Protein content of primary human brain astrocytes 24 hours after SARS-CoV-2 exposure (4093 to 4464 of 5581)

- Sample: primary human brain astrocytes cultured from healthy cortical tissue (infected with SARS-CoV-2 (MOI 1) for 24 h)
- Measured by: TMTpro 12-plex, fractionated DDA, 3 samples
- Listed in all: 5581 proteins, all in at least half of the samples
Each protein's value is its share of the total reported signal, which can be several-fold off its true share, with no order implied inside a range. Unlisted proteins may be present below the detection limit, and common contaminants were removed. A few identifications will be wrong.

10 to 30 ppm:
gene	protein id
ABCB8	Q9NUT2
ABI2	Q9NYB9
ACAP2	Q15057
ACTR1B	P42025
AGPAT2	O15120
AKAP17A	Q02040
ANAPC7	Q9UJX3
ANKIB1	Q9P2G1
ANKRD17	O75179
ARB2A	Q8WUF8
ARFRP1	Q13795
ARHGAP18	Q8N392
ARHGEF12	Q9NZN5
ARHGEF40	Q8TER5
ARID2	Q68CP9
ARL10	Q8N8L6
ARL15	Q9NXU5
ARL6IP4	Q66PJ3
ARSK	Q6UWY0
ARVCF	O00192
ASCC1	Q8N9N2
ATP13A3	Q9H7F0
ATP7B	P35670
B4GALT4	O60513
BABAM1	Q9NWV8
BACC1	Q8IXM2
BANF1	O75531
BCCIP	Q9P287
BDH2	Q9BUT1
BID	P55957
BMI1	P35226
BRCC3	P46736
BUD31	P41223
CALCOCO1	Q9P1Z2
CAMK1D	Q8IU85
CAMSAP1	Q5T5Y3
CASP6	P55212
CCNH	P51946
CCNT1	O60563
CDC27	P30260
CDC42EP3	Q9UKI2
CDK4	P11802
CDK7	P50613
CELSR2	Q9HCU4
CERS6	Q6ZMG9
CES1	P23141
CFH	P08603
CHSY1	Q86X52
CHURC1	Q8WUH1
CLASP2	O75122
CLDND1	Q9NY35
CLSTN1	O94985
CLYBL	Q8N0X4
CMTM3	Q96MX0
CNTLN	Q9NXG0
COL7A1	Q02388
CPA4	Q9UI42
CRABP2	P29373
CRTAC1	Q9NQ79
CSNK1G1	Q9HCP0
CTSO	P43234
CUL7	Q14999
CWF19L1	Q69YN2
CYHR1	Q6ZMK1
DAGLB	Q8NCG7
DDR1	Q08345
DERL2	Q9GZP9
DIPK2A	Q8NDZ4
DMAC2	Q9NW81
DMAP1	Q9NPF5
DNAAF10	Q96MX6
DNAAF5	Q86Y56
DNMBP	Q6XZF7
DNTTIP1	Q9H147
DOCK1	Q14185
DPAGT1	Q9H3H5
DSE	Q9UL01
EAF1	Q96JC9
ECHDC3	Q96DC8
EEFSEC	P57772
EFL1	Q7Z2Z2
EHBP1	Q8NDI1
EMG1	Q92979
EML2	O95834
EPS8	Q12929
EXOSC3	Q9NQT5
EXOSC4	Q9NPD3
EXOSC9	Q06265
FAM118B	Q9BPY3
FAM91A1	Q658Y4
FASTKD2	Q9NYY8
FDFT1	P37268
FKRP	Q9H9S5
FUT11	Q495W5
GABPB1	Q06547
GATAD2A	Q86YP4
GCA	P28676
GDF15	Q99988
GEMIN8	Q9NWZ8
GET1	O00258
GGA1	Q9UJY5
GGCT	O75223
GK	P32189
GLMP	Q8WWB7
GNPDA2	Q8TDQ7
GPM6B	Q13491
GRAMD2B	Q96HH9
GTF2B	Q00403
GXYLT2	A0PJZ3
H2BC1	Q96A08
HEG1	Q9ULI3
HERC2	O95714
HLA-DQA2	P01906
HLA-DQB1	P01920
HLTF	Q14527
IER3IP1	Q9Y5U9
IKBKB	O14920
IMPDH1	P20839
INPP5A	Q14642
INPP5K	Q9BT40
INTS11	Q5TA45
IRF9	Q00978
ITSN2	Q9NZM3
JUNB	P17275
KCNAB2	Q13303
KCTD4	Q8WVF5
KIF4A	O95239
KIF5C	O60282
KRI1	Q8N9T8
LANCL2	Q9NS86
LCP1	P13796
LDLRAP1	Q5SW96
LMBRD1	Q9NUN5
LPCAT3	Q6P1A2
LRBA	P50851
LRIG1	Q96JA1
LRRC1	Q9BTT6
LRRC41	Q15345
LRWD1	Q9UFC0
LSAMP	Q13449
LTN1	O94822
LXN	Q9BS40
LZIC	Q8WZA0
MAK16	Q9BXY0
MALT1	Q9UDY8
MARS2	Q96GW9
MED1	Q15648
MED15	Q96RN5
MED17	Q9NVC6
MEGF8	Q7Z7M0
MFAP2	P55001
MITD1	Q8WV92
MMAB	Q96EY8
MORF4L1	Q9UBU8
MORF4L2	Q15014
MPHOSPH6	Q99547
MRAS	O14807
MRI1	Q9BV20
MRPS14	O60783
MSRA	Q9UJ68
MTIF3	Q9H2K0
MTMR1	Q13613
MTRF1L	Q9UGC7
MTSS2	Q765P7
MYL6B	P14649
NAA25	Q14CX7
NAXD	Q8IW45
NCAPG	Q9BPX3
NCDN	Q9UBB6
NDUFAF5	Q5TEU4
NECAP1	Q8NC96
NIPSNAP3B	Q9BS92
NLGN4X	Q8N0W4
NOL4L	Q96MY1
NOMO1	Q15155
NOP9	Q86U38
NPR3	P17342
NSRP1	Q9H0G5
NSUN5	Q96P11
OCRL	Q01968
OSTM1	Q86WC4
P4HTM	Q9NXG6
PAFAH2	Q99487
PARS2	Q7L3T8
PAXX	Q9BUH6
PBX3	P40426
PCDH7	O60245
PCDHGB7	Q9Y5F8
PCNT	O95613
PDXP	Q96GD0
PDZD11	Q5EBL8
PHAX	Q9H814
PHF2	O75151
PHRF1	Q9P1Y6
PIGU	Q9H490
PIH1D1	Q9NWS0
PLEKHA5	Q9HAU0
PLPP1	O14494
PNKP	Q96T60
POLG	P54098
POLR1A	O95602
POLR1B	Q9H9Y6
POLR3D	P05423
POMT2	Q9UKY4
POTEI	P0CG38
POU3F3	P20264
PPP1R21	Q6ZMI0
PPP4R1	Q8TF05
PREPL	Q4J6C6
PRKCD	Q05655
PRKCI	P41743
PRNP	P04156
PRPS2	P11908
PRPSAP2	O60256
PRRC2B	Q5JSZ5
PRTFDC1	Q9NRG1
PSD3	Q9NYI0
PSEN1	P49768
PSMF1	Q92530
PSMG1	O95456
PTPN14	Q15678
PTPN9	P43378
PTPRA	P18433
PTPRF	P10586
PTPRM	P28827
PTPRS	Q13332
PWP1	Q13610
Q6ZSR9	Q6ZSR9
QPCTL	Q9NXS2
RAB22A	Q9UL26
RAB30	Q15771
RAB39B	Q96DA2
RASA2	Q15283
RB1	P06400
RCOR3	Q9P2K3
RDH10	Q8IZV5
RFC1	P35251
RFC5	P40937
RHOJ	Q9H4E5
RIPOR1	Q6ZS17
RNF2	Q99496
RPAP3	Q9H6T3
RPE	Q96AT9
RTN4IP1	Q8WWV3
SAA2	P0DJI9
SAP130	Q9H0E3
SAP30	O75446
SCYL3	Q8IZE3
SELENOT	P62341
SENP3	Q9H4L4
SHOC2	Q9UQ13
SIRT3	Q9NTG7
SLC30A5	Q8TAD4
SLC38A7	Q9NVC3
SLC9A6	Q92581
SLC9A7	Q96T83
SLU7	O95391
SMAP2	Q8WU79
SMTN	P53814
SMURF2	Q9HAU4
SNX7	Q9UNH6
SOS1	Q07889
SPOCK1	Q08629
STX3	Q13277
SURF6	O75683
SYF2	O95926
SYNC	Q9H7C4
SYNJ2	O15056
SYNPO2	Q9UMS6
TAB1	Q15750
TAB2	Q9NYJ8
TAF4B	Q92750
TANK	Q92844
TBC1D20	Q96BZ9
TBC1D23	Q9NUY8
TBCEL	Q5QJ74
TBK1	Q9UHD2
TDP1	Q9NUW8
TENM3	Q9P273
TENM4	Q6N022
TEX2	Q8IWB9
TFE3	P19532
TIMM17A	Q99595
TLK2	Q86UE8
TM7SF2	O76062
TNPO2	O14787
TP53BP2	Q13625
TPBG	Q13641
TPD52	P55327
TRAPPC5	Q8IUR0
TRAPPC6B	Q86SZ2
TRIM16	O95361
TRIM22	Q8IYM9
TRIM24	O15164
TRMT2A	Q8IZ69
TRMT61A	Q96FX7
TSC22D2	O75157
TSPYL1	Q9H0U9
TTC7B	Q86TV6
UBA7	P41226
UBE2J2	Q8N2K1
UBE4B	O95155
UBL3	O95164
UHRF2	Q96PU4
VPS35L	Q7Z3J2
VPS36	Q86VN1
VPS51	Q9UID3
WAPL	Q7Z5K2
WDR33	Q9C0J8
WDR55	Q9H6Y2
WDR70	Q9NW82
WRNIP1	Q96S55
XPO5	Q9HAV4
XYLT2	Q9H1B5
YAP1	P46937
YIF1A	O95070
YIF1B	Q5BJH7
ZBTB20	Q9HC78
ZFYVE19	Q96K21
ZHX3	Q9H4I2
ZNF622	Q969S3

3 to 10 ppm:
symbol	protein id
ADGRE5	P48960
ADGRL4	Q9HBW9
APPL2	Q8NEU8
ARID1B	Q8NFD5
ATE1	O95260
BCL7A	Q4VC05
C5orf22	Q49AR2
CASP7	P55210
CLGN	O14967
CYGB	Q8WWM9
DNAJC14	Q6Y2X3
ELOVL5	Q9NYP7
EPHB4	P54760
ERCC3	P19447
ERRFI1	Q9UJM3
FZD7	O75084
GALNT4	Q8N4A0
GLRX2	Q9NS18
GMEB2	Q9UKD1
GNAT3	A8MTJ3
HS1BP3	Q53T59
IFIH1	Q9BYX4
JCAD	Q9P266
KIF3A	Q9Y496
LIMK2	P53671
MCUR1	Q96AQ8
MTERF4	Q7Z6M4
MXRA7	P84157
PCDHGB5	Q9Y5G0
PCDHGC3	Q9UN70
PGAP1	Q75T13
PHC2	Q8IXK0
PHYH	O14832
PIP4K2B	P78356
POLD1	P28340
POLR3A	O14802
PPP1R13L	Q8WUF5
RPA3	P35244
RXRB	P28702
SLAIN2	Q9P270
SNX8	Q9Y5X2
TLCD3A	Q8TBR7
TMEM59	Q9BXS4
TRMT5	Q32P41
TSPAN4	O14817
TTC17	Q96AE7
UACA	Q9BZF9
VEZF1	Q14119
WDR11	Q9BZH6
XPR1	Q9UBH6
ZC2HC1A	Q96GY0